# sun (Protein stunted) in Drosophila melanogaster [Q9VXN2]

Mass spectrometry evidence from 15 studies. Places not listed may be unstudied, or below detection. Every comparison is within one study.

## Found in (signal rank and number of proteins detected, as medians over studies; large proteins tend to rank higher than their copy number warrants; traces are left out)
- flight muscle: #360 of 2200 (1 study)
- female reproductive tract: #450 of 1700 (1 study)
- head: #1500 of 4600 (4 studies, 300 to 2400)
- testis: #2000 of 5700 (1 study)
- prepupa: #2300 of 6900 (1 study)

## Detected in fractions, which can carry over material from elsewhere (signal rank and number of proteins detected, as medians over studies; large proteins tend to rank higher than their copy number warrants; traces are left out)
- Kc167 cells, nucleus: #370 of 3600 (1 study)
- brain, mitochondria: #330 of 2000 (1 study)
- L2-4 cells, final pellet: #440 of 3300 (1 study)
- L2-4 cells, membranes: #510 of 3900 (1 study)
- embryo, nucleus: #1100 of 3600 (1 study)

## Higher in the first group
- POLγ exonuclease-deficient mtDNA mutator vs tamas wild-type control — fat body of third instar Drosophila melanogaster larvae — 1.7× (n=4)
- heterozygous atg2 mutation vs mtDNA mutator alone — whole third instar Drosophila melanogaster larvae — 1.5× (n=4)
- heterozygous dilp1 mutation vs mtDNA mutator alone — whole third instar Drosophila melanogaster larvae — 1.6× (n=4)
- Fl(2)d knockdown vs lacZ control knockdown — Drosophila S2R+ cells — 4.1× (n=4)

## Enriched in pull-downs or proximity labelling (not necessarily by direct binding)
- double-stranded ISD vs single-stranded ISD DNA — nucleic acid affinity pull-downs from lysates of whole Drosophila melanogaster flies — 2.1× (n=3)
- 5' triphosphate dsRNA vs 5' hydroxyl dsRNA — nucleic acid affinity pull-downs from lysates of whole Drosophila melanogaster flies — 5.7× (n=3)